Secreted proteins in the conditioned medium of human U937-derived macrophages

Human U937 monocytic cells were turned into adherent macrophage-like cells with the phorbol ester PMA, allowed to recover, and then kept for 16 hours in serum-free medium. The cleared medium, called the secretome, was collected and analysed. These cells were the untreated controls in a study of how calcium oxalate monohydrate crystals, the main mineral in kidney stones, change what macrophages release.

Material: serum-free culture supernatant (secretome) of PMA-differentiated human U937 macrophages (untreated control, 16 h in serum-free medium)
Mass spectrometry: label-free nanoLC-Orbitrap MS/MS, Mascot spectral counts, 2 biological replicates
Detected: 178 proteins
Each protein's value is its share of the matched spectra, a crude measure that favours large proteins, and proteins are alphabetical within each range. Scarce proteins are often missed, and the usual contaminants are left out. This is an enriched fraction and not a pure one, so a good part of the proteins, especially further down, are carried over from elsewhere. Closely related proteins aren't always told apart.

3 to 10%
Actin, cytoplasmic 1 (ACTB): annotated in: cytoplasm and cytoskeleton; Interstitial collagenase (MMP1): annotated in: secreted and extracellular space.

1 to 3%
Fructose-bisphosphate aldolase A (ALDOA): annotated in: cytoplasm and myofibril; Amyloid beta precursor like protein 2 (APLP2): annotated in: cell membrane and nucleus; Chitinase-3-like protein 1 (CHI3L1): annotated in: secreted and extracellular space; Cathepsin B (CTSB): annotated in: lysosome and melanosome; Cathepsin D (CTSD): annotated in: lysosome and melanosome; Alpha-enolase (ENO1): annotated in: cytoplasm and cell membrane; Filamin-A (FLNA): annotated in: cytoplasm and cell cortex; Glyceraldehyde-3-phosphate dehydrogenase (GAPDH): annotated in: cytoplasm and cytosol; Heat shock protein HSP 90-beta (HSP90AB1): annotated in: cytoplasm and melanosome; Heat shock cognate 71 kDa protein (HSPA8): annotated in: cytoplasm and melanosome; Plastin-2 (LCP1): annotated in: cytoplasm and cytoskeleton; Moesin (MSN): annotated in: cell membrane and cytoplasm; Phosphoglycerate kinase 1 (PGK1): annotated in: cytoplasm and cytosol; Pyruvate kinase PKM (PKM): annotated in: cytoplasm and nucleus; Peptidyl-prolyl cis-trans isomerase A (PPIA): annotated in: cytoplasm and secreted; Transketolase (TKT); Triosephosphate isomerase (TPI1): annotated in: cytoplasm; Vimentin (VIM): annotated in: cytoplasm and cytoskeleton; 14-3-3 protein zeta/delta (YWHAZ): annotated in: cytoplasm and melanosome.

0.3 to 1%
Alpha-actinin-4 (ACTN4): annotated in: nucleus and cytoplasm; Adenosine deaminase 2 (ADA2): annotated in: secreted; Agrin (AGRN): annotated in: secreted and extracellular space; Annexin A1 (ANXA1): annotated in: nucleus and cytoplasm; Annexin A2 (ANXA2): annotated in: secreted and extracellular space; Annexin A5 (ANXA5); Beta-2-microglobulin (B2M): annotated in: secreted and cell surface; Complement C2 (C2): annotated in: secreted and cell surface; Macrophage-capping protein (CAPG): annotated in: nucleus and cytoplasm; C-C motif chemokine 2 (CCL2): annotated in: secreted; CD44 antigen (CD44): annotated in: cell membrane and cell projection; Complement factor D (CFD): annotated in: secreted; Cofilin-1 (CFL1): annotated in: nucleus and cytoplasm; Chloride intracellular channel protein 1 (CLIC1): annotated in: nucleus and cytoplasm; Coronin-1A (CORO1A): annotated in: cytoplasm and cytoskeleton; Pro-cathepsin H (CTSH): annotated in: lysosome; Cathepsin S (CTSS): annotated in: lysosome and secreted; Putative elongation factor 1-alpha-like 3 (EEF1A1P5): annotated in: cytoplasm; Elongation factor 2 (EEF2): annotated in: cytoplasm and nucleus; Lactoylglutathione lyase (GLO1); Glucose-6-phosphate isomerase (GPI): annotated in: cytoplasm and secreted; Progranulin (GRN): annotated in: secreted and lysosome; Gelsolin (GSN): annotated in: cytoplasm and cytoskeleton; Glutathione S-transferase P (GSTP1): annotated in: cytoplasm and mitochondrion; Histone H1.3 (H1-3): annotated in: nucleus and chromosome.
Histone H2A type 1 (H2AC11): annotated in: nucleus and chromosome; Histone H2B type F-S (H2BC12L): annotated in: nucleus and chromosome; Histone H4 (H4C1): annotated in: nucleus and chromosome; HLA class I histocompatibility antigen, B alpha chain (HLA-B): annotated in: cell membrane and endoplasmic reticulum; HLA class I histocompatibility antigen, C alpha chain (HLA-C): annotated in: cell membrane and endoplasmic reticulum; High mobility group protein B1 (HMGB1): annotated in: nucleus and chromosome; Heterogeneous nuclear ribonucleoproteins A2/B1 (HNRNPA2B1): annotated in: nucleus and nucleoplasm; Heat shock protein HSP 90-alpha (HSP90AA1): annotated in: nucleus and cytoplasm; Heat shock 70 kDa protein 1A (HSPA1A): annotated in: cytoplasm and nucleus; Gamma-interferon-inducible lysosomal thiol reductase (IFI30): annotated in: secreted and lysosome; L-amino-acid oxidase (IL4I1): annotated in: secreted and lysosome; Ras GTPase-activating-like protein IQGAP1 (IQGAP1): annotated in: cell membrane and nucleus; Ubiquitin-like protein ISG15 (ISG15): annotated in: cytoplasm and secreted; Cytosol aminopeptidase (LAP3): annotated in: cytoplasm; L-lactate dehydrogenase A chain (LDHA): annotated in: cytoplasm; L-lactate dehydrogenase B chain (LDHB): annotated in: cytoplasm and mitochondrion; Galectin-1 (LGALS1): annotated in: secreted and extracellular space; Prelamin-A/C (LMNA): annotated in: nucleus and nucleoplasm; Lysozyme C (LYZ): annotated in: secreted; Lysosomal alpha-mannosidase (MAN2B1): annotated in: lysosome; Malate dehydrogenase, cytoplasmic (MDH1): annotated in: cytoplasm and cytosol; Matrilysin (MMP7): annotated in: secreted and extracellular space; Matrix metalloproteinase-9 (MMP9): annotated in: secreted and extracellular space; Myosin-9 (MYH9): annotated in: cytoplasm and cytoskeleton; Nucleobindin-1 (NUCB1): annotated in: Golgi and cytoplasm.
Parkinson disease protein 7 (PARK7): annotated in: cell membrane and cytoplasm; Proliferating cell nuclear antigen (PCNA): annotated in: nucleus; Profilin-1 (PFN1): annotated in: cytoplasm and cytoskeleton; Phosphoglycerate mutase 1 (PGAM1); 6-phosphogluconate dehydrogenase, decarboxylating (PGD): annotated in: cytoplasm; Plectin (PLEC): annotated in: cytoplasm and cytoskeleton; Procollagen-lysine,2-oxoglutarate 5-dioxygenase 1 (PLOD1): annotated in: rough endoplasmic reticulum membrane; Multifunctional procollagen lysine hydroxylase and glycosyltransferase LH3 (PLOD3): annotated in: rough endoplasmic reticulum and endoplasmic reticulum; Peptidyl-prolyl cis-trans isomerase B (PPIB): annotated in: virion and endoplasmic reticulum; Peroxiredoxin-1 (PRDX1): annotated in: cytoplasm and melanosome; Prosaposin (PSAP): annotated in: lysosome and secreted; Proteasome subunit alpha type-3 (PSMA3): annotated in: cytoplasm and nucleus; Sulfhydryl oxidase 1 (QSOX1): annotated in: Golgi and secreted; Ubiquitin-ribosomal protein eS31 fusion protein (RPS27A): annotated in: cytoplasm and nucleus; Protein S100-A11 (S100A11): annotated in: cytoplasm and nucleus; Semaphorin-7A (SEMA7A): annotated in: cell membrane; Plasminogen activator inhibitor 2 (SERPINB2): annotated in: cytoplasm and secreted; SH3 domain-binding glutamic acid-rich-like protein 3 (SH3BGRL3): annotated in: cytoplasm and cytosol; Tyrosine-protein phosphatase non-receptor type substrate 1 (SIRPA): annotated in: membrane; Superoxide dismutase [Cu-Zn] (SOD1): annotated in: cytoplasm and nucleus; Osteopontin (SPP1): annotated in: secreted; Transgelin-2 (TAGLN2); Transaldolase (TALDO1): annotated in: nucleus and cytoplasm; Metalloproteinase inhibitor 1 (TIMP1): annotated in: secreted; Translationally-controlled tumor protein (TPT1): annotated in: cytoplasm.
Tubulin alpha-1B chain (TUBA1B): annotated in: cytoplasm and cytoskeleton; Tubulin beta chain (TUBB): annotated in: cytoplasm and cytoskeleton; Tubulin beta-4B chain (TUBB4B): annotated in: cytoplasm and cytoskeleton; Ubiquitin-like modifier-activating enzyme 1 (UBA1): annotated in: cytoplasm and mitochondrion; Transitional endoplasmic reticulum ATPase (VCP): annotated in: cytoplasm and cytosol; 14-3-3 protein gamma (YWHAG): annotated in: cytoplasm and cytosol.

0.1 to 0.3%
Alpha-actinin-1 (ACTN1): annotated in: cytoplasm and cytoskeleton; Actin-related protein 2 (ACTR2): annotated in: cytoplasm and cytoskeleton; Disintegrin and metalloproteinase domain-containing protein 9 (ADAM9): annotated in: cell membrane and secreted; Adenosylhomocysteinase (AHCY): annotated in: cytoplasm and melanosome; Adenylate kinase 2, mitochondrial (AK2): annotated in: mitochondrion; Fructose-bisphosphate aldolase C (ALDOC); Acidic leucine-rich nuclear phosphoprotein 32 family member B (ANP32B): annotated in: nucleus and cytoplasm; Actin-related protein 2/3 complex subunit 4 (ARPC4): annotated in: cytoplasm and cytoskeleton; Renin receptor (ATP6AP2): annotated in: endoplasmic reticulum and lysosome; Calreticulin (CALR): annotated in: endoplasmic reticulum and cytoplasm; Adenylyl cyclase-associated protein 1 (CAP1): annotated in: cell membrane; F-actin-capping protein subunit beta (CAPZB): annotated in: cytoplasm and cytoskeleton; T-complex protein 1 subunit theta (CCT8): annotated in: cytoplasm and cytoskeleton; Complement component C1q receptor (CD93): annotated in: cell membrane; Chitotriosidase-1 (CHIT1): annotated in: secreted and lysosome.
Calsyntenin-1 (CLSTN1): annotated in: postsynaptic cell membrane and endoplasmic reticulum; Clathrin heavy chain 1 (CLTC): annotated in: cytoplasmic vesicle membrane and membrane; Cystatin-F (CST7): annotated in: secreted and cytoplasm; Cystatin-B (CSTB): annotated in: cytoplasm and nucleus; Lysosomal protective protein (CTSA): annotated in: lysosome; Cathepsin Z (CTSZ): annotated in: lysosome; Cytochrome c (CYCS): annotated in: mitochondrion; Deoxyribonuclease-2-alpha (DNASE2): annotated in: lysosome; Dihydropyrimidinase-related protein 2 (DPYSL2): annotated in: cytoplasm and cytosol; Elongation factor 1-gamma (EEF1G); Eukaryotic translation initiation factor 4B (EIF4B); Ezrin (EZR): annotated in: apical cell membrane and cell projection; Fatty acid-binding protein 5 (FABP5): annotated in: cytoplasm and nucleus; Farnesyl pyrophosphate synthase (FDPS): annotated in: cytoplasm; Fermitin family homolog 3 (FERMT3): annotated in: cell projection and podosome.
Tissue alpha-L-fucosidase (FUCA1): annotated in: lysosome; Plasma alpha-L-fucosidase (FUCA2): annotated in: secreted; Glucose-6-phosphate 1-dehydrogenase (G6PD): annotated in: cytoplasm and cytosol; Rab GDP dissociation inhibitor beta (GDI2): annotated in: cytoplasm and membrane; Ganglioside GM2 activator (GM2A): annotated in: lysosome; Histone H2B type 1-D (H2BC5): annotated in: nucleus and chromosome; Histone H3.1 (H3C1): annotated in: nucleus and chromosome; Histone H3.2 (H3C15): annotated in: nucleus and chromosome; Beta-hexosaminidase subunit alpha (HEXA): annotated in: lysosome; Beta-hexosaminidase subunit beta (HEXB): annotated in: lysosome and cytoplasmic vesicle; Hemicentin-1 (HMCN1): annotated in: secreted and extracellular space; Heterogeneous nuclear ribonucleoprotein A1 (HNRNPA1): annotated in: nucleus and cytoplasm; Endoplasmic reticulum chaperone BiP (HSPA5): annotated in: endoplasmic reticulum and melanosome; Isocitrate dehydrogenase [NADP] cytoplasmic (IDH1): annotated in: cytoplasm and cytosol; Cation-independent mannose-6-phosphate receptor (IGF2R): annotated in: Golgi and endosome membrane.
Importin subunit beta-1 (KPNB1): annotated in: cytoplasm and nucleus; LIM and SH3 domain protein 1 (LASP1): annotated in: cytoplasm and cell cortex; Malate dehydrogenase, mitochondrial (MDH2): annotated in: mitochondrion; Myosin light polypeptide 6 (MYL6); NPC intracellular cholesterol transporter 2 (NPC2): annotated in: secreted and endoplasmic reticulum; Nucleophosmin (NPM1): annotated in: nucleus and nucleolus; Poly(rC)-binding protein 1 (PCBP1): annotated in: nucleus and cytoplasm; Protein disulfide-isomerase A3 (PDIA3): annotated in: endoplasmic reticulum and melanosome; Paired immunoglobulin-like type 2 receptor alpha (PILRA): annotated in: cell membrane and secreted; Plastin-1 (PLS1): annotated in: cytoplasm and cell projection; Purine nucleoside phosphorylase (PNP): annotated in: cytoplasm; Platelet basic protein (PPBP): annotated in: secreted; Palmitoyl-protein thioesterase 1 (PPT1): annotated in: lysosome and secreted; Proteasome subunit alpha type-1 (PSMA1): annotated in: cytoplasm and nucleus; Proteasome subunit alpha type-6 (PSMA6): annotated in: cytoplasm and nucleus.
Histone-binding protein RBBP4 (RBBP4): annotated in: nucleus and chromosome; Ribonuclease T2 (RNASET2): annotated in: secreted and lysosome; Putative ribosomal protein uL10-like (RPLP0P6); Protein S100-A4 (S100A4): annotated in: secreted and nucleus; Semaphorin-6B (SEMA6B): annotated in: cell membrane; Leukocyte elastase inhibitor (SERPINB1): annotated in: secreted and cytoplasm; Serglycin (SRGN): annotated in: cytoplasmic granule and cytolytic granule; Stathmin (STMN1): annotated in: cytoplasm and cytoskeleton; Metalloproteinase inhibitor 2 (TIMP2): annotated in: secreted; Talin-1 (TLN1): annotated in: cell projection and ruffle membrane; Tumor necrosis factor receptor superfamily member 1B (TNFRSF1B): annotated in: cell membrane and secreted; Tripeptidyl-peptidase 1 (TPP1): annotated in: lysosome and melanosome; V-set and immunoglobulin domain-containing protein 4 (VSIG4): annotated in: membrane; WD repeat-containing protein 1 (WDR1): annotated in: cytoplasm and cytoskeleton; 14-3-3 protein beta/alpha (YWHAB): annotated in: cytoplasm and melanosome.
14-3-3 protein epsilon (YWHAE): annotated in: nucleus and cytoplasm.

Classic macrophage secretory products rank high: interstitial collagenase (MMP1), lysosomal cathepsins D, B, S and H, chitinase-3-like protein 1, osteopontin, progranulin, MMP9 and its inhibitor TIMP1. Cytoskeletal proteins, glycolytic enzymes, chaperones and histones are also prominent. Their presence suggests the medium also holds proteins released from damaged cells or vesicles, not only those secreted in the classical way. Values are each protein's share of the spectra in the sample, not absolute amounts, and the replicates are repeat cultures of a single cell line rather than samples from different individuals.